## Protein transport protein SEC24 B (SEC24B) in Arabidopsis thaliana

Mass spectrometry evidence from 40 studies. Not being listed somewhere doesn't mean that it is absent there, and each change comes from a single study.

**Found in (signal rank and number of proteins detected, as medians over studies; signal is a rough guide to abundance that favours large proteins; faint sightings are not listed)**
  cell suspension culture | #860 of 4800 (1 study)
  root | #1500 of 6600 (5 studies, 750 to 2100)
  cultured cells | #1200 of 3500 (3 studies, 910 to 3400)
  mature pollen | #1200 of 3700 (1 study)
  seed | #1900 of 7800 (1 study)
  seedling | #1700 of 4300 (13 studies, middle half 1000 to 2200)
  leaf epidermis | #1700 of 3700 (1 study)
  whole plant | #1900 of 4600 (4 studies, 1200 to 3500)
  leaf epidermis (Arabidopsis thaliana with Fusarium graminearum) | #1800 of 3600 (1 study)
  leaf | #1700 of 3200 (3 studies, 1500 to 2700)
  shoot | #2100 of 4400 (5 studies, 1700 to 2400)
  rosette | #1800 of 3100 (4 studies, 860 to 2400)
  dry seed | #1800 of 2800 (1 study)

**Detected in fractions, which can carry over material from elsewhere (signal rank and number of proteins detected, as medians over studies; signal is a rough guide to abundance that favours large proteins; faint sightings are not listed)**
  cell suspension culture, soluble fraction | #820 of 6000 (1 study)
  seed, polysomes | #1100 of 5300 (1 study)
  seed, monosomes | #1200 of 6300 (1 study)
  chloroplasts | #970 of 3700 (1 study)

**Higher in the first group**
  whole Arabidopsis thaliana plants; var1-1 mutant vs wild type, under cold stress at 12 °C: 1.5× (n=3)

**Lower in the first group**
  Arabidopsis thaliana Col-0 plants; carbon starvation vs control with carbon: 2.8× (n=4)
  Arabidopsis thaliana plants; nitrogen starvation vs control with nitrogen, in atg5 knockout: 1.7× (n=4)
  Arabidopsis thaliana plants; carbon starvation vs control with carbon, in atg7 knockout: 1.7× (n=4)
  Arabidopsis thaliana plants; carbon starvation vs control with carbon, in atg8 nine-gene mutant: 2.5× (n=4)